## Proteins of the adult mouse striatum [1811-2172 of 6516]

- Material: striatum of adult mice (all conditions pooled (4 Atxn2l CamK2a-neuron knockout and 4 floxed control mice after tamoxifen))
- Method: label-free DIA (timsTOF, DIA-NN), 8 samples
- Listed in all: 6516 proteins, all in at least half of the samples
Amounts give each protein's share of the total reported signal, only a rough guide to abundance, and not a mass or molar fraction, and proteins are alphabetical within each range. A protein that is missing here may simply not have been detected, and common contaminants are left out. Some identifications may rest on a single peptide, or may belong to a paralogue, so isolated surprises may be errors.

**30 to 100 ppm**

| gene name | description | matched species |
| --- | --- | --- |
| ABCD3 |  |  |
| ABCF1 |  |  |
| ABCF3 |  |  |
| ABHD16A |  |  |
| ABHD6 |  |  |
| ABI2 |  |  |
| ABLIM1 |  |  |
| ACAD8 |  |  |
| ACADVL |  |  |
| ACSL1 |  |  |
| ACTR1B |  |  |
| ACYP1 |  |  |
| ADAM10 |  |  |
| ADGRL3 |  |  |
| ADRM1 |  |  |
| AGAP2 |  |  |
| AGAP3 |  |  |
| AGPAT5 |  |  |
| AHNAK |  |  |
| AK4P3 |  |  |
| AK5 |  |  |
| AKR1E2 |  |  |
| AMPD3 |  |  |
| AP1S1 |  |  |
| AP3M2 |  |  |
| APEX1 |  |  |
| APLP2 |  |  |
| APMAP |  |  |
| ARF3 |  |  |
| ARF6 |  |  |
| ARFGEF2 |  |  |
| ARHGAP32 |  |  |
| ARIH1 |  |  |
| ARL1 |  |  |
| ARMC8 |  |  |
| ASNS |  |  |
| ATAD1 |  |  |
| ATL2 |  |  |
| ATP6V1G1 |  |  |
| BAG6 |  |  |
| BCAS2 |  |  |
| BCLAF1 |  |  |
| BOLA3 |  |  |
| CALCOCO1 |  |  |
| CAMK1 |  |  |
| CAMKK1 |  |  |
| CAPNS1 |  |  |
| CARMIL2 |  |  |
| CAVIN1 |  |  |
| CBX5 |  |  |
| CCAR1 |  |  |
| CCDC6 |  |  |
| CCDC92 |  |  |
| CCM2 |  |  |
| CDC42BPB |  |  |
| CDC5L |  |  |
| CDH2 |  |  |
| CDK18 |  |  |
| CERT1 |  |  |
| CHMP2A |  |  |
| CHMP7 |  |  |
| CHRM1 |  |  |
| CKM |  |  |
| CLASP1 |  |  |
| CLYBL |  |  |
| CNKSR2 |  |  |
| CNRIP1 |  |  |
| COA3 |  |  |
| COL4A1 |  |  |
| COMT |  |  |
| COPB1 |  |  |
| COQ7 |  |  |
| CORO6 |  |  |
| CPEB2 |  |  |
| CPNE5 |  |  |
| CRAT |  |  |
| CRYZ |  |  |
| CTNNBIP1 |  |  |
| CTNND1 |  |  |
| CTTNBP2 |  |  |
| CYB5R1 |  |  |
| CYGB |  |  |
| DAAM1 |  |  |
| DAB2IP |  |  |
| DAG1 |  |  |
| DCAF7 |  |  |
| DCAF8 |  |  |
| DCTN5 |  |  |
| DHODH |  |  |
| DHX15 |  |  |
| DLGAP4 |  |  |
| DNAJB1 |  |  |
| DNAJC8 |  |  |
| DOC2A |  |  |
| DTX3 |  |  |
| DYNC1LI2 |  |  |
| ECI2 |  |  |
| EEF1AKMT1 |  |  |
| ELAC1 |  |  |
| ELAVL3 |  |  |
| ELMO1 |  |  |
| ELMOD1 |  |  |
| ENAH |  |  |
| ENDOG |  |  |
| ENPP6 |  |  |
| ERGIC1 |  |  |
| ETHE1 |  |  |
| EVL |  |  |
| EXOC1 |  |  |
| EXOC8 |  |  |
| EXOG |  |  |
| Fam114a2 | F1142 protein | Rhegmatorhina hoffmannsi |
| FAM120A | Family with sequence similarity 120 member A | Oreochromis niloticus |
| FAM3C |  |  |
| FGF1 |  |  |
| FGFR1OP2 |  |  |
| FLNB |  |  |
| FMNL2 |  |  |
| FN3KRP |  |  |
| FNBP1L |  |  |
| FYN |  |  |
| G3BP1 |  |  |
| GABBR1 |  |  |
| GAK |  |  |
| GART |  |  |
| GGA1 |  |  |
| GLRX5 |  |  |
| GPC1 |  |  |
| GRIA1 |  |  |
| GRM8 |  |  |
| GSPT1 |  |  |
| GSTM1 |  |  |
| GTF2I |  |  |
| GUCY1A2 |  |  |
| HACD3 |  |  |
| HCN1 |  |  |
| HCN2 |  |  |
| HEPACAM |  |  |
| HEXB |  |  |
| HIP1 |  |  |
| HMGA1 |  |  |
| HMGB2 |  |  |
| HNRNPH1 |  |  |
| HNRNPH3 |  |  |
| HNRNPUL1 |  |  |
| HUWE1 |  |  |
| IARS2 |  |  |
| IGSF9B |  |  |
| IPO7 |  |  |
| IQGAP1 |  |  |
| ITGB1 |  |  |
| ITM2B |  |  |
| ITPK1 |  |  |
| ITSN1 |  |  |
| KARS1 |  |  |
| KBTBD11 |  |  |
| KSR1 |  |  |
| KTN1 |  |  |
| LAMC1 |  |  |
| LARS1 |  |  |
| LARS2 |  |  |
| LGI2 |  |  |
| LRRC47 |  |  |
| LSM2 |  |  |
| LSM4 |  |  |
| MACROH2A2 |  |  |
| MAEA |  |  |
| MAGI2 |  |  |
| MANF |  |  |
| MAP2K2 |  |  |
| MAP4K4 |  |  |
| MAP7D2 |  |  |
| MARK3 |  |  |
| MCCC2 |  |  |
| MFF |  |  |
| MLEC |  |  |
| MLF2 |  |  |
| MRPL10 |  |  |
| MTMR1 |  |  |
| MTMR7 |  |  |
| MVP |  |  |
| MYH11 |  |  |
| NANP |  |  |
| NDEL1 |  |  |
| NDUFA5 |  |  |
| NDUFA9 |  |  |
| NEDD8 |  |  |
| NEK7 |  |  |
| NEXN |  |  |
| NLGN3 |  |  |
| NOL3 |  |  |
| NOVA2 |  |  |
| NPC2 |  |  |
| NPLOC4 |  |  |
| NRBP1 |  |  |
| NT5C |  |  |
| NT5C2 |  |  |
| NT5E |  |  |
| NUDCD2 |  |  |
| NUDT2 |  |  |
| OCIAD2 |  |  |
| OGFRL1 |  |  |
| OPLAH |  |  |
| PABPC4 |  |  |
| PAF1 |  |  |
| PAIP1 |  |  |
| PARVA |  |  |
| PCCB |  |  |
| PCDH10 |  |  |
| PCSK1 |  |  |
| PDE4D |  |  |
| PDK2 |  |  |
| PDP1 |  |  |
| PFAS |  |  |
| PGRMC2 |  |  |
| PHKB |  |  |
| PIK3C3 |  |  |
| PITRM1 |  |  |
| PLBD2 |  |  |
| PLCH1 |  |  |
| PLCL2 |  |  |
| PLCXD3 |  |  |
| PLXNA4 |  |  |
| PLXNB1 |  |  |
| PMPCA |  |  |
| PNCK |  |  |
| PPFIA2 |  |  |
| PPM1F |  |  |
| PPP6C |  |  |
| PPP6R3 |  |  |
| PRKAR1B |  |  |
| PRKRA |  |  |
| PRPF19 |  |  |
| PRPF31 |  |  |
| PRPF6 |  |  |
| PRPF8 |  |  |
| PRPS2 |  |  |
| PRXL2A |  |  |
| PSMD8 |  |  |
| PTPRD |  |  |
| PTPRF |  |  |
| PTPRS |  |  |
| PURG |  |  |
| PYCR1 |  |  |
| PYM1 |  |  |
| RAB24 |  |  |
| RAB27B |  |  |
| RAB8A |  |  |
| RABGAP1L |  |  |
| RABGEF1 |  |  |
| RABGGTB |  |  |
| RALA |  |  |
| RAPGEF2 |  |  |
| RAPGEF5 |  |  |
| RBBP9 |  |  |
| RBP1 |  |  |
| RCC1 |  |  |
| RDH14 |  |  |
| REEP2 |  |  |
| RELCH |  |  |
| REM2 |  |  |
| RGS9 |  |  |
| RILPL1 |  |  |
| RIMS3 |  |  |
| RNPEP |  |  |
| RO60 |  |  |
| ROBO1 |  |  |
| RPL13A |  |  |
| RPS6KA2 |  |  |
| RSPH4A |  |  |
| RSU1 |  |  |
| RYR2 |  |  |
| SACS |  |  |
| SAG |  |  |
| SCCPDH |  |  |
| SCG3 |  |  |
| SDHD |  |  |
| SEC24C |  |  |
| SERBP1 |  |  |
| SERPINC1 |  |  |
| SERPINH1 |  |  |
| SESTD1 |  |  |
| SETD3 |  |  |
| SF1 |  |  |
| SH3BGRL2 |  |  |
| SHC3 |  |  |
| SHFL |  |  |
| SLC12A6 |  |  |
| SLC24A2 |  |  |
| SLC25A27 |  |  |
| SLC25A46 |  |  |
| SLC6A3 |  |  |
| SLC8A3 |  |  |
| SLMAP |  |  |
| SMARCA2 |  |  |
| SMARCC2 |  |  |
| SMIM12 |  |  |
| SNCG |  |  |
| SNPH |  |  |
| SNX5 |  |  |
| SORBS2 |  |  |
| SPART |  |  |
| SPON1 |  |  |
| SPRYD7 |  |  |
| SPTB |  |  |
| SRGAP1 |  |  |
| SRGAP3 |  |  |
| SRP54 |  |  |
| SRPK2 |  |  |
| SRRT |  |  |
| SRSF2 |  |  |
| STMN3 |  |  |
| STX4 |  |  |
| STXBP3 |  |  |
| SUMO3 |  |  |
| SVOP |  |  |
| SYN3 |  |  |
| SYNE1 |  |  |
| TAOK1 |  |  |
| TBCA |  |  |
| TESC |  |  |
| TIAL1 |  |  |
| TMED9 |  |  |
| TMEFF2 |  |  |
| TMEM11 |  |  |
| tmem263 | Cation/H+ exchanger protein 2 | Oreochromis niloticus |
| TMEM30A |  |  |
| TMEM9B |  |  |
| TNK2 |  |  |
| TOM1 |  |  |
| TPM4 |  |  |
| TPR |  |  |
| TRAPPC5 |  |  |
| TRIAP1 |  |  |
| TRIM32 |  |  |
| TRNT1 |  |  |
| TSC22D3 |  |  |
| UBA6 |  |  |
| UBE2K |  |  |
| UBXN6 |  |  |
| UNC13A |  |  |
| USP47 |  |  |
| VAMP4 |  |  |
| VCPIP1 |  |  |
| VGF |  |  |
| VIPAS39 |  |  |
| VPS25 |  |  |
| VPS26B |  |  |
| VPS36 |  |  |
| VPS4A |  |  |
| VPS4B |  |  |
| VPS51 |  |  |
| VPS52 |  |  |
| WASF3 |  |  |
| WDFY1 |  |  |
| WDR77 |  |  |
| YARS2 |  |  |
| YTHDF2 |  |  |
| ZFYVE1 |  |  |
| ZNF207 |  |  |
| ZNRD2 |  |  |
| ZRANB2 |  |  |